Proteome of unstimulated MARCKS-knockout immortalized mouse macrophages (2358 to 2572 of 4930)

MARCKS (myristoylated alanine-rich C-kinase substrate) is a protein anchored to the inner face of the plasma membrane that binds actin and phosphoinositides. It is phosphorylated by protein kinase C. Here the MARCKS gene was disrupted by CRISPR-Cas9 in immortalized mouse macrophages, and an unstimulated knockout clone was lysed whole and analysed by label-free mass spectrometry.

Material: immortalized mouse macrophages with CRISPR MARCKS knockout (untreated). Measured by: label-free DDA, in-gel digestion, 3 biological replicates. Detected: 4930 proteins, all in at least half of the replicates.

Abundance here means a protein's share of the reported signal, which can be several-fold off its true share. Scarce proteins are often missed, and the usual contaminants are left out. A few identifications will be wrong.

• Mrpl17 Large ribosomal subunit protein bL17m; 35 ppm
• Ufsp2 Ufm1-specific protease 2; 35 ppm
• Plekha2 Pleckstrin homology domain-containing family A member 2; 35 ppm
• Gsk3b Glycogen synthase kinase-3 beta; 35 ppm
• Exosc2 Exosome complex component RRP4; 35 ppm
• Dnajb6 DnaJ homolog subfamily B member 6; 35 ppm
• Nfu1 NFU1 iron-sulfur cluster scaffold homolog, mitochondrial; 35 ppm
• Dhx8 ATP-dependent RNA helicase DHX8; 35 ppm
• Smarcc2 SWI/SNF complex subunit SMARCC2; 35 ppm
• Lyrm4 LYR motif-containing protein 4; 35 ppm
• Pfdn6 Prefoldin subunit 6; 35 ppm
• Sltm SAFB-like transcription modulator; 35 ppm
• Smap2 Stromal membrane-associated protein 2; 35 ppm
• Mrpl12 Large ribosomal subunit protein bL12m; 35 ppm
• Ndufs8 NADH dehydrogenase [ubiquinone] iron-sulfur protein 8, mitochondrial; 35 ppm
• Dohh Deoxyhypusine hydroxylase; 35 ppm
• Sec61b Protein transport protein Sec61 subunit beta; 35 ppm
• Syngr2 Synaptogyrin-2; 35 ppm
• Kif15 Kinesin-like protein KIF15; 34 ppm
• Dpp7 Dipeptidyl peptidase 2; 34 ppm
• Denr Density-regulated protein; 34 ppm
• Mrps30 Large ribosomal subunit protein mL65; 34 ppm
• Nek7 Serine/threonine-protein kinase Nek7; 34 ppm
• Cdc123 Translation initiation factor eIF2 assembly protein; 34 ppm
• Nherf1 Na(+)/H(+) exchange regulatory cofactor NHE-RF1; 34 ppm
• Cryz Quinone oxidoreductase; 34 ppm
• Ubr3 E3 ubiquitin-protein ligase UBR3; 34 ppm
• Pef1 Peflin; 34 ppm
• Ptbp2 Polypyrimidine tract-binding protein 2; 34 ppm
• Crkl Crk-like protein; 34 ppm
• Eloa Elongin-A; 34 ppm
• Mipep Mitochondrial intermediate peptidase; 34 ppm
• Fabp3 Fatty acid-binding protein, heart; 34 ppm
• Hck Tyrosine-protein kinase HCK; 34 ppm
• Anapc1 Anaphase-promoting complex subunit 1; 34 ppm
• Dynlt1 Dynein light chain Tctex-type 1; 34 ppm
• Acot2 Acyl-coenzyme A thioesterase 2, mitochondrial; 34 ppm
• Grsf1 G-rich sequence factor 1; 34 ppm
• Use1 Vesicle transport protein USE1; 34 ppm
• Kpna4 Importin subunit alpha-3; 34 ppm
• Chmp2a Charged multivesicular body protein 2a; 34 ppm
• Ndufa2 NADH dehydrogenase [ubiquinone] 1 alpha subcomplex subunit 2; 34 ppm
• Git1 ARF GTPase-activating protein GIT1; 34 ppm
• Ripk1 Receptor-interacting serine/threonine-protein kinase 1; 34 ppm
• Nck1 SH2/SH3 adapter protein Nck1; 34 ppm
• Mrpl1 Large ribosomal subunit protein uL1m; 34 ppm
• Mrpl13 Large ribosomal subunit protein uL13m; 34 ppm
• Cert1 Ceramide transfer protein; 33 ppm
• Cd36 Platelet glycoprotein 4; 33 ppm
• Mccc2 Methylcrotonoyl-CoA carboxylase beta chain, mitochondrial; 33 ppm
• Dnase2 Deoxyribonuclease-2-alpha; 33 ppm
• Mon2 Protein MON2 homolog; 33 ppm
• Irf5 Interferon regulatory factor 5; 33 ppm
• Dtymk Thymidylate kinase; 33 ppm
• Rpl37a Large ribosomal subunit protein eL43; 33 ppm
• Sec11c Signal peptidase complex catalytic subunit SEC11C; 33 ppm
• Fech Ferrochelatase, mitochondrial; 33 ppm
• Parp12 Protein mono-ADP-ribosyltransferase PARP12; 33 ppm
• Ilkap Integrin-linked kinase-associated serine/threonine phosphatase 2C; 33 ppm
• Pola1 DNA polymerase alpha catalytic subunit; 33 ppm
• Ufc1 Ubiquitin-fold modifier-conjugating enzyme 1; 33 ppm
• Pkn2 Serine/threonine-protein kinase N2; 33 ppm
• Exosc9 Exosome complex component RRP45; 33 ppm
• Fth1 Ferritin heavy chain; 33 ppm
• Pacc1 Proton-activated chloride channel; 33 ppm
• Kif20a Kinesin-like protein KIF20A; 33 ppm
• Tmx2 Thioredoxin-related transmembrane protein 2; 33 ppm
• Ubfd1 Ubiquitin domain-containing protein UBFD1; 33 ppm
• Mrpl14 Large ribosomal subunit protein uL14m; 32 ppm
• Stx7 Syntaxin-7; 32 ppm
• Man2b1 Lysosomal alpha-mannosidase; 32 ppm
• Abracl Costars family protein ABRACL; 32 ppm
• Abraxas2 BRISC complex subunit Abraxas 2; 32 ppm
• Hmmr Hyaluronan mediated motility receptor; 32 ppm
• Emc8 ER membrane protein complex subunit 8; 32 ppm
• Fmnl3 Formin-like protein 3; 32 ppm
• Pi4k2a Phosphatidylinositol 4-kinase type 2-alpha; 32 ppm
• Dazap1 DAZ-associated protein 1; 32 ppm
• Nudt16l1 Tudor-interacting repair regulator protein; 32 ppm
• Mrps35 Small ribosomal subunit protein mS35; 32 ppm
• Ppa2 Inorganic pyrophosphatase 2, mitochondrial; 32 ppm
• H2-K1 H-2 class I histocompatibility antigen, K-B alpha chain; 32 ppm
• Nol7 U3 small nucleolar RNA-associated protein NOL7; 32 ppm
• Fads2 Acyl-CoA 6-desaturase; 32 ppm
• Snap47 Synaptosomal-associated protein 47; 32 ppm
• Faf1 FAS-associated factor 1; 32 ppm
• Tiprl TIP41-like protein; 32 ppm
• Vps25 Vacuolar protein-sorting-associated protein 25; 32 ppm
• Lactb2 Endoribonuclease LACTB2; 32 ppm
• Trpv2 Transient receptor potential cation channel subfamily V member 2; 32 ppm
• Banf1 Barrier-to-autointegration factor; 32 ppm
• Slc7a5 Large neutral amino acids transporter small subunit 1; 32 ppm
• Ube3c Ubiquitin-protein ligase E3C; 32 ppm
• Virma Protein virilizer homolog; 32 ppm
• Scaf8 SR-related and CTD-associated factor 8; 32 ppm
• Focad Focadhesin; 32 ppm
• Commd7 COMM domain-containing protein 7; 32 ppm
• Mrpl19 Large ribosomal subunit protein bL19m; 32 ppm
• Msmo1 Methylsterol monooxygenase 1; 31 ppm
• Arrb1 Beta-arrestin-1; 31 ppm
• Map1lc3b Microtubule-associated protein 1 light chain 3 beta; 31 ppm
• Pde4dip Myomegalin; 31 ppm
• Ccdc51 Mitochondrial potassium channel; 31 ppm
• Rpf1 Ribosome production factor 1; 31 ppm
• Enoph1 Enolase-phosphatase E1; 31 ppm
• Carm1 Histone-arginine methyltransferase CARM1; 31 ppm
• Nrbp1 Nuclear receptor-binding protein; 31 ppm
• Slirp SRA stem-loop-interacting RNA-binding protein, mitochondrial; 31 ppm
• Ahcyl2 Putative adenosylhomocysteinase 3; 31 ppm
• Vps4a Vacuolar protein sorting-associated protein 4A; 31 ppm
• Exosc5 Exosome complex component RRP46; 31 ppm
• Armc6 Armadillo repeat-containing protein 6; 31 ppm
• Cth Cystathionine gamma-lyase; 31 ppm
• Riox1 Ribosomal oxygenase 1; 31 ppm
• Ddx31 ATP-dependent DNA helicase DDX31; 31 ppm
• Git2 ARF GTPase-activating protein GIT2; 31 ppm
• Maip1 m-AAA protease-interacting protein 1, mitochondrial; 31 ppm
• Pde12 2',5'-phosphodiesterase 12; 31 ppm
• Ermp1 Endoplasmic reticulum metallopeptidase 1; 31 ppm
• Bcs1l Mitochondrial chaperone BCS1; 31 ppm
• Fam98a Protein FAM98A; 30 ppm
• Prrc2a Protein PRRC2A; 30 ppm
• Ndufaf1 Complex I intermediate-associated protein 30, mitochondrial; 30 ppm
• Mrps31 Small ribosomal subunit protein mS31; 30 ppm
• Uqcc1 Ubiquinol-cytochrome c reductase complex assembly factor 1; 30 ppm
• Sfxn3 Sideroflexin-3; 30 ppm
• Pisd Phosphatidylserine decarboxylase proenzyme, mitochondrial; 30 ppm
• Prex1 Phosphatidylinositol 3,4,5-trisphosphate-dependent Rac exchanger 1 protein; 30 ppm
• Trappc5 Trafficking protein particle complex subunit 5; 30 ppm
• Washc1 WASH complex subunit 1; 30 ppm
• Lypla2 Acyl-protein thioesterase 2; 30 ppm
• Acbd3 Golgi resident protein GCP60; 30 ppm
• Septin6 Septin-6; 30 ppm
• Tifa TRAF-interacting protein with FHA domain-containing protein A; 30 ppm
• Cox7c Cytochrome c oxidase subunit 7C, mitochondrial; 30 ppm
• Gigyf2 GRB10-interacting GYF protein 2; 30 ppm
• Bcl2l13 Bcl-2-like protein 13; 30 ppm
• Polr1f DNA-directed RNA polymerase I subunit RPA43; 30 ppm
• Ccdc137 Coiled-coil domain-containing protein 137; 30 ppm
• Ssr3 Translocon-associated protein subunit gamma; 30 ppm
• Nhp2 H/ACA ribonucleoprotein complex subunit 2; 30 ppm
• Rbm22 Pre-mRNA-splicing factor RBM22; 30 ppm
• Rpa3 Replication protein A 14 kDa subunit; 30 ppm
• Arhgap18 Rho GTPase-activating protein 18; 30 ppm
• Nhlrc2 NHL repeat-containing protein 2; 30 ppm
• Commd10 COMM domain-containing protein 10; 30 ppm
• Ndufs5 NADH dehydrogenase [ubiquinone] iron-sulfur protein 5; 30 ppm
• Mrpl45 Large ribosomal subunit protein mL45; 30 ppm
• Ndufa5 NADH dehydrogenase [ubiquinone] 1 alpha subcomplex subunit 5; 30 ppm
• Alox15 Polyunsaturated fatty acid lipoxygenase ALOX15; 30 ppm
• Polr2h DNA-directed RNA polymerases I, II, and III subunit RPABC3; 30 ppm
• Sf3b5 Splicing factor 3B subunit 5; 30 ppm
• Ciapin1 Anamorsin; 30 ppm
• Prkaca cAMP-dependent protein kinase catalytic subunit alpha; 30 ppm
• Ncbp2 Nuclear cap-binding protein subunit 2; 30 ppm
• Adam10 Disintegrin and metalloproteinase domain-containing protein 10; 30 ppm
• Pih1d1 PIH1 domain-containing protein 1; 30 ppm
• Faf2 FAS-associated factor 2; 30 ppm
• Sqle Squalene monooxygenase; 30 ppm
• Mmgt1 ER membrane protein complex subunit 5; 30 ppm
• Phf5a PHD finger-like domain-containing protein 5A; 30 ppm
• Mtx2 Metaxin-2; 30 ppm
• Zfyve19 Abscission/NoCut checkpoint regulator; 29 ppm
• P4ha2 Prolyl 4-hydroxylase subunit alpha-2; 29 ppm
• Ppp1r9b Neurabin-2; 29 ppm
• Nqo2 Ribosyldihydronicotinamide dehydrogenase [quinone]; 29 ppm
• Maea E3 ubiquitin-protein transferase MAEA; 29 ppm
• Mrps6 Small ribosomal subunit protein bS6m; 29 ppm
• Daglb Diacylglycerol lipase-beta; 29 ppm
• Scamp1 Secretory carrier-associated membrane protein 1; 29 ppm
• Morf4l2 Mortality factor 4-like protein 2; 29 ppm
• Ythdf1 YTH domain-containing family protein 1; 29 ppm
• Pcyt1a Choline-phosphate cytidylyltransferase A; 29 ppm
• Eps15 Epidermal growth factor receptor substrate 15; 29 ppm
• Pip4k2c Phosphatidylinositol 5-phosphate 4-kinase type-2 gamma; 29 ppm
• Rrp1 Ribosomal RNA processing protein 1 homolog A; 29 ppm
• Dennd10 DENN domain-containing protein 10; 29 ppm
• Setd3 Actin-histidine N-methyltransferase; 29 ppm
• Timm29 Mitochondrial import inner membrane translocase subunit Tim29; 29 ppm
• Exosc1 Exosome complex component CSL4; 29 ppm
• Ccnb1 G2/mitotic-specific cyclin-B1; 29 ppm
• Saraf Store-operated calcium entry-associated regulatory factor; 29 ppm
• Dnajc11 DnaJ homolog subfamily C member 11; 29 ppm
• Rex1bd Required for excision 1-B domain-containing protein; 29 ppm
• Edf1 Endothelial differentiation-related factor 1; 29 ppm
• Prmt7 Protein arginine N-methyltransferase 7; 29 ppm
• Smarce1 SWI/SNF-related matrix-associated actin-dependent regulator of chromatin subfamily E member 1; 29 ppm
• Golga5 Golgin subfamily A member 5; 29 ppm
• Tp53 Cellular tumor antigen p53; 29 ppm
• Aatf Protein AATF; 29 ppm
• Wdr81 WD repeat-containing protein 81; 29 ppm
• Sdf2l1 Stromal cell-derived factor 2-like protein 1; 29 ppm
• Akap10 A-kinase anchor protein 10, mitochondrial; 29 ppm
• Mrps26 Small ribosomal subunit protein mS26; 28 ppm
• Gmfg Glia maturation factor gamma; 28 ppm
• Tamm41 Phosphatidate cytidylyltransferase, mitochondrial; 28 ppm
• Utp3 Something about silencing protein 10; 28 ppm
• Bag1 BAG family molecular chaperone regulator 1; 28 ppm
• Ctps2 CTP synthase 2; 28 ppm
• Mpeg1 Macrophage-expressed gene 1 protein; 28 ppm
• Ehbp1l1 EH domain-binding protein 1-like protein 1; 28 ppm
• Mcat Malonyl-CoA-acyl carrier protein transacylase, mitochondrial; 28 ppm
• Ppp2r5c Serine/threonine-protein phosphatase 2A 56 kDa regulatory subunit gamma isoform; 28 ppm
• Xrcc1 DNA repair protein XRCC1; 28 ppm
• Max Protein max; 28 ppm
• Lsm3 U6 snRNA-associated Sm-like protein LSm3; 28 ppm
• Morc3 MORC family CW-type zinc finger protein 3; 28 ppm
• Cisd1 CDGSH iron-sulfur domain-containing protein 1; 28 ppm
• Golph3l Golgi phosphoprotein 3-like; 28 ppm
• Arl2 ADP-ribosylation factor-like protein 2; 28 ppm
• Cst3 Cystatin-C; 28 ppm
• Ptges2 Prostaglandin E synthase 2; 28 ppm
• Aldh3a2 Aldehyde dehydrogenase family 3 member A2; 28 ppm
• Tram1 Translocating chain-associated membrane protein 1; 28 ppm
• Jmjd6 Bifunctional arginine demethylase and lysyl-hydroxylase JMJD6; 28 ppm